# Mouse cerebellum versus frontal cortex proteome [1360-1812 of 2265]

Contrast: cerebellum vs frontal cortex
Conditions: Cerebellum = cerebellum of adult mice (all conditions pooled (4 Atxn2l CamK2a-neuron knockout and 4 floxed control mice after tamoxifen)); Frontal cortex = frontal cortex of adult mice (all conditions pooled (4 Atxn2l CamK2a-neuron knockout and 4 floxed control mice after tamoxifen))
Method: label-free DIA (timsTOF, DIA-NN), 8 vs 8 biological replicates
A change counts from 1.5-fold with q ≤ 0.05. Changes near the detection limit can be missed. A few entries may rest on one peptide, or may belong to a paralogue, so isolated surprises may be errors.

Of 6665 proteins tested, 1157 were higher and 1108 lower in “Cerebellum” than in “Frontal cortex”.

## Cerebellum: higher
gene name	protein	fold	same direction in
INTS14		1.8×	8/8
C2orf49		1.8×	5/6
EPHB2		1.8×	8/8
ALDOC		1.8×	8/8
TSNAX		1.8×	8/8
MYL9		1.8×	8/8
CRLF3		1.8×	7/7
EHD2		1.8×	8/8
SF3B1		1.8×	8/8
FUBP1		1.8×	8/8
DCN		1.8×	5/5
TLE3		1.8×	8/8
RBM14		1.8×	8/8
MID1		1.8×	8/8
CFAP20		1.8×	8/8
ZKSCAN1		1.8×	8/8
PRPF4B		1.8×	8/8
SNX9		1.8×	8/8
NACC2		1.8×	8/8
CHD4		1.8×	8/8
ARID4B		1.8×	8/8
SUGP1		1.8×	8/8
LSM7		1.8×	8/8
LSM14B		1.8×	8/8
RPIA		1.8×	8/8
PUF60		1.8×	8/8
CNBP		1.8×	8/8
KRR1		1.8×	8/8
WDR83		1.8×	7/7
SART3		1.8×	8/8
MPRIP		1.8×	8/8
HAPLN2		1.8×	8/8
SRSF5		1.8×	8/8
SAMD14		1.8×	8/8
EDF1		1.8×	8/8
AGO1		1.8×	8/8
IRF2BP1		1.8×	8/8
UBLCP1		1.8×	8/8
STX4		1.8×	8/8
SCOC		1.8×	7/8
SFXN5		1.8×	8/8
ACE		1.8×	8/8
CACNG2		1.8×	7/8
TAF13		1.8×	7/8
DCPS		1.8×	8/8
CBS		1.8×	7/8
SUPT16H		1.8×	8/8
SMNDC1		1.8×	8/8
FLNA		1.8×	8/8
FYCO1		1.8×	6/7
GCAT		1.8×	8/8
PLEKHO2		1.8×	7/7
WDR33		1.8×	8/8
SRRM1		1.8×	8/8
SORL1		1.8×	8/8
SF1		1.8×	8/8
MYO6		1.8×	8/8
RBM17		1.8×	8/8
PIGG		1.8×	8/8
GPAM		1.8×	8/8
MTX3		1.8×	8/8
AKR1B15		1.8×	8/8
TRIM67		1.8×	8/8
WWOX		1.8×	8/8
ALDH1L2		1.8×	8/8
ARID4A		1.8×	8/8
PAF1		1.8×	8/8
ZNF622		1.8×	7/7
IGLON5		1.8×	8/8
LPGAT1		1.8×	8/8
NOS1AP		1.8×	8/8
XRCC6		1.8×	6/6
CBX1		1.8×	8/8
SLTM		1.8×	8/8
SF3A3		1.8×	8/8
MTAP		1.8×	7/8
GTF3C3		1.8×	8/8
MACROD1		1.8×	8/8
SETD1B		1.8×	8/8
SEC23B		1.8×	8/8
HP1BP3		1.8×	8/8
FKBP10		1.8×	8/8
SMARCA2		1.8×	8/8
YEATS4		1.8×	8/8
ZNF668		1.8×	8/8
SRRT		1.7×	8/8
DDX5		1.7×	8/8
ERCC4		1.7×	6/8
RBMS1		1.7×	7/8
PHACTR2		1.7×	8/8
DDX3Y		1.7×	6/6
PRR12		1.7×	8/8
CXXC1		1.7×	8/8
PLEKHH3		1.7×	8/8
ADD3		1.7×	8/8
SSRP1		1.7×	8/8
RNF114		1.7×	8/8
CKAP4		1.7×	8/8
DNAJC16		1.7×	7/8
NQO2		1.7×	8/8
KLF13		1.7×	8/8
NXF1		1.7×	8/8
TARDBP		1.7×	8/8
HIBADH		1.7×	8/8
SF3A1		1.7×	8/8
SEMA4C		1.7×	8/8
WDR74		1.7×	7/7
FAM98B		1.7×	8/8
TCERG1		1.7×	8/8
POLD1		1.7×	8/8
PTAR1		1.7×	8/8
MAX		1.7×	8/8
BICRA		1.7×	7/7
MEPCE		1.7×	7/8
ID4		1.7×	7/8
IRF2BP2		1.7×	8/8
GNG11		1.7×	8/8
SYF2		1.7×	8/8
SUN2		1.7×	8/8
ITIH2		1.7×	8/8
WWP2		1.7×	8/8
DMAP1		1.7×	7/8
WTAP		1.7×	8/8
SNRNP40		1.7×	8/8
ANKRD13A		1.7×	8/8
SAMHD1		1.7×	8/8
SF3A2		1.7×	8/8
TTC19		1.7×	6/6
CWC27		1.7×	7/7
BCAP31		1.7×	8/8
RALYL		1.7×	8/8
RCC2		1.7×	8/8
PACSIN3		1.7×	8/8
SNX17		1.7×	8/8
LYRM9		1.7×	8/8
DAPK3		1.7×	6/6
THEM4		1.7×	8/8
BUB3		1.7×	8/8
INTS10		1.7×	7/8
DCUN1D5		1.7×	8/8
ATP1B2		1.7×	7/8
KDM2A		1.7×	8/8
NSMAF		1.7×	8/8
PRRC1		1.7×	8/8
M6PR		1.7×	6/7
MORC3		1.7×	8/8
THNSL2		1.7×	7/7
STN1		1.7×	5/5
FBXO28		1.7×	7/8
MAP4K4		1.7×	8/8
BRD2		1.7×	8/8
HIRA		1.7×	8/8
KIF1C		1.7×	8/8
IWS1		1.7×	8/8
MTHFD1		1.7×	8/8
PTDSS2		1.7×	8/8
ETFA		1.7×	8/8
GTF3C2		1.7×	8/8
KCNA1		1.7×	8/8
GNG13		1.7×	7/8
DKC1		1.7×	8/8
SRGAP2		1.7×	8/8
ZNF24		1.7×	8/8
CBLL1		1.7×	8/8
INTS13		1.7×	8/8
SGPL1		1.7×	7/7
ADAL		1.7×	5/5
TRABD		1.7×	8/8
SNRNP200	U5 small nuclear ribonucleoprotein 200 kDa helicase	1.7×	8/8
BCAS2		1.7×	8/8
CDC42BPA		1.7×	8/8
SDHD		1.7×	8/8
CPSF4		1.7×	8/8
PRKRIP1		1.7×	6/7
PALD1		1.7×	8/8
BRD4		1.7×	8/8
SHMT1		1.7×	7/8
MSH3		1.7×	8/8
ZNF644		1.7×	8/8
POLR2K		1.7×	6/7
THOC1		1.7×	8/8
ISY1		1.7×	8/8
HMGCL		1.7×	7/8
PGM5		1.7×	8/8
CAVIN1		1.7×	8/8
LSM4		1.7×	8/8
NUP35		1.7×	8/8
ZNF148		1.7×	8/8
PAQR4		1.7×	7/8
NDUFS7		1.7×	7/8
ITIH5		1.7×	8/8
RAI1		1.7×	8/8
STARD13		1.7×	8/8
THOC2		1.7×	8/8
NELFE		1.7×	7/7
CTR9		1.7×	8/8
POFUT2		1.7×	8/8
PXN		1.7×	8/8
OARD1		1.7×	8/8
NELFB		1.7×	8/8
INTS6		1.7×	8/8
HDAC2		1.7×	8/8
DYNLT1		1.7×	7/8
HNRNPH1		1.7×	7/8
MYO1E		1.7×	8/8
DHX8		1.7×	8/8
TAF4		1.7×	7/7
USF1		1.7×	8/8
PNN		1.7×	8/8
TAF6		1.7×	8/8
RING1		1.7×	8/8
TBL2		1.7×	8/8
ALYREF		1.7×	8/8
SMU1		1.7×	8/8
GPSM1		1.7×	8/8
CARMIL1		1.7×	8/8
MAU2		1.7×	8/8
PRPF4		1.7×	8/8
DDX17		1.7×	8/8
KCNIP3		1.7×	8/8
FNBP4		1.7×	6/6
ZFP28		1.7×	4/4
TRIM56		1.7×	8/8
THOC6		1.7×	8/8
AQR		1.7×	8/8
RRM1		1.7×	8/8
SMARCC2		1.6×	8/8

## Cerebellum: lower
gene	description	organism	fold	same direction in
TTYH3			1.9×	8/8
SORT1			1.9×	8/8
ARHGAP42			1.9×	2/2
SYN2			1.9×	8/8
GSTM3			1.9×	8/8
SOX5			1.9×	5/5
PLCH2			1.9×	8/8
AGBL4			1.9×	2/2
SLC25A42			1.9×	8/8
KSR1			1.9×	8/8
BMERB1			1.9×	7/7
HEXB			1.8×	8/8
SLC1A2			1.8×	8/8
NCKAP1			1.8×	8/8
MINK1			1.8×	8/8
ROCK2			1.8×	8/8
PENK			1.8×	7/8
TMEM132A	Transmembrane protein 132A	Pseudonaja textilis	1.8×	8/8
PPP1R1B			1.8×	8/8
CHML			1.8×	5/5
PTPRF			1.8×	8/8
TSC22D1			1.8×	8/8
RNF11			1.8×	8/8
TWF2			1.8×	8/8
PKP2			1.8×	3/3
CTNND1			1.8×	8/8
GPR158			1.8×	8/8
TSC1			1.8×	8/8
NAA38			1.8×	6/6
MAPK1			1.8×	8/8
DOCK10			1.8×	8/8
GPM6B			1.8×	8/8
TNRC6C			1.8×	5/5
SGSM3			1.8×	4/4
GTDC1			1.8×	8/8
PTPRK			1.8×	7/7
SLC22A23			1.8×	7/7
TRIM37			1.8×	8/8
CPEB2			1.8×	8/8
SV2B			1.8×	8/8
KIAA1522	KIAA1522	Felis catus	1.8×	7/7
SQSTM1			1.8×	8/8
AVL9			1.8×	8/8
PTGFRN			1.8×	6/6
RMDN1			1.8×	8/8
IGSF21			1.8×	8/8
PRKAB2			1.8×	8/8
IMPACT			1.8×	8/8
ITPA			1.8×	8/8
STAU2			1.8×	8/8
MCUB			1.8×	7/8
CXADR			1.8×	3/3
RAPGEF1			1.8×	8/8
SRCIN1			1.8×	8/8
RAPH1			1.8×	8/8
EPB41L2			1.8×	7/8
EXOG			1.8×	8/8
DCUN1D2			1.8×	4/5
HEXA			1.8×	8/8
MYO1B			1.8×	8/8
MAPK8			1.8×	8/8
EFHD2			1.8×	8/8
MEGF9			1.8×	8/8
BNIP3L			1.8×	6/6
ATG9A			1.8×	8/8
TMEM151A	Transmembrane protein 151A	Capra hircus	1.8×	3/3
DGKH			1.8×	8/8
NXPH3			1.8×	7/7
WWC1			1.8×	8/8
PLBD2			1.8×	8/8
PEX5L			1.8×	7/8
OBI1			1.8×	6/6
DIRAS2			1.8×	8/8
FAAH			1.8×	8/8
DPYSL3			1.8×	7/8
AHI1			1.8×	7/8
ME3			1.8×	8/8
RGS7BP			1.8×	8/8
EPHB3			1.8×	6/6
GRID1			1.8×	8/8
FGFR1OP2			1.8×	8/8
MTMR1			1.8×	8/8
ARPC5			1.8×	8/8
AGFG2			1.8×	8/8
DENND1A			1.8×	8/8
ACTN4			1.8×	8/8
CAP1			1.8×	8/8
STRN			1.8×	8/8
FABP3			1.8×	7/8
KCNMA1			1.8×	8/8
GRK6			1.8×	6/7
NAP1L1			1.8×	8/8
FAM171A1	Protein FAM171A1 isoform X2	Camelus bactrianus	1.8×	8/8
EHD3			1.8×	8/8
PPP1R3F			1.8×	7/8
GRIA3			1.8×	8/8
TMTC1			1.8×	5/6
GNAI1			1.8×	8/8
CHMP6			1.8×	8/8
GABRA5			1.8×	3/3
GPC1			1.8×	8/8
GRAMD1A			1.8×	7/7
GLDC			1.8×	8/8
SLC17A7			1.8×	8/8
MAP7			1.8×	8/8
PFKP			1.8×	8/8
RAB2B			1.8×	8/8
RHOF			1.8×	4/4
KLHL3			1.8×	7/7
TUBAL3			1.8×	7/8
C1QTNF4			1.8×	8/8
SLC4A3			1.8×	7/7
RGS7			1.8×	8/8
ICA1L			1.8×	2/2
LRATD1			1.8×	5/5
SEPTIN11			1.8×	8/8
LIN7B			1.8×	8/8
SBF1			1.8×	8/8
PIP5K1A			1.7×	8/8
VCAM1			1.7×	8/8
CEP170B	Centrosomal protein 170B	Oncorhynchus kisutch	1.7×	8/8
ACHE			1.7×	5/5
KPTN			1.7×	8/8
ZNRF1			1.7×	7/8
GRIP2			1.7×	8/8
PPP1R9B			1.7×	8/8
PRKCH			1.7×	3/3
ANKRD34A			1.7×	8/8
PTPRN2			1.7×	8/8
RYR2			1.7×	8/8
RAP1GAP2			1.7×	8/8
VTI1A			1.7×	8/8
ABCB9			1.7×	8/8
KIF3B			1.7×	8/8
PLCL2			1.7×	8/8
BRSK1			1.7×	8/8
PTPN3			1.7×	7/7
PTPRR			1.7×	7/7
OGT			1.7×	8/8
PRKAG2			1.7×	8/8
PTEN			1.7×	8/8
ENOPH1			1.7×	7/7
HMGB3			1.7×	8/8
ACBD6			1.7×	8/8
DPY19L1			1.7×	7/7
CDK17			1.7×	8/8
NT5E			1.7×	8/8
MLF2			1.7×	8/8
UBE3C			1.7×	8/8
OSBPL3			1.7×	7/7
KCTD2			1.7×	8/8
CAP2			1.7×	8/8
DPF1			1.7×	7/7
RAB9B			1.7×	8/8
FAH			1.7×	5/6
SFXN3			1.7×	8/8
CLSTN1			1.7×	8/8
VWC2			1.7×	4/4
RPGR			1.7×	6/6
DNAL1			1.7×	8/8
PLCXD2			1.7×	7/8
NCK2			1.7×	8/8
RGL1			1.7×	5/5
HSPA12A			1.7×	8/8
MAPK10			1.7×	8/8
GSK3A			1.7×	8/8
ACAT2			1.7×	8/8
ATG4C			1.7×	8/8
MEST			1.7×	4/5
RNF150			1.7×	4/5
EXOC5			1.7×	8/8
DTNB			1.7×	8/8
EHBP1			1.7×	8/8
PCYT1B			1.7×	8/8
RAB40C			1.7×	6/6
HSPA13			1.7×	8/8
ACSL4			1.7×	8/8
PLEKHA5			1.7×	8/8
NECAP1			1.7×	7/8
TCF20			1.7×	8/8
RELCH			1.7×	8/8
RGS10			1.7×	8/8
CACNB2			1.7×	8/8
NOL4L			1.7×	8/8
PIR			1.7×	8/8
RTKN			1.7×	7/8
EXOC7			1.7×	8/8
GPR162			1.7×	8/8
CABLES1			1.7×	7/7
MIB2			1.7×	6/6
TUSC2			1.7×	8/8
FTH1			1.7×	7/8
GAS2L1			1.7×	7/7
RAP2C			1.7×	8/8
ATRN			1.7×	8/8
RWDD2A			1.7×	7/8
BBS2			1.7×	8/8
PRKCB			1.7×	8/8
HSPA2			1.7×	8/8
STMN3			1.7×	8/8
GPD1L			1.7×	8/8
RAB3D			1.7×	8/8
SNX32			1.7×	8/8
CCT6B			1.7×	7/7
PICK1			1.7×	8/8
LCLAT1			1.7×	8/8
GNPTAB			1.7×	7/7
WDR37			1.7×	8/8
DDHD1			1.7×	8/8
RAP1GAP			1.7×	8/8
ACSL1			1.7×	8/8
PPP3CC			1.7×	8/8
SWAP70			1.7×	8/8
SHOC2			1.7×	8/8
MAP1LC3A			1.7×	7/8
PPM1H			1.7×	8/8
GALNT18			1.7×	4/5
PPFIA2			1.7×	8/8
STRIP1			1.6×	8/8
FBXW5			1.6×	6/7
SLMAP			1.6×	8/8
FAM3C			1.6×	8/8
MRPL14			1.6×	8/8
ACVR1B			1.6×	5/5
RUNDC3B			1.6×	8/8
NYAP1			1.6×	5/5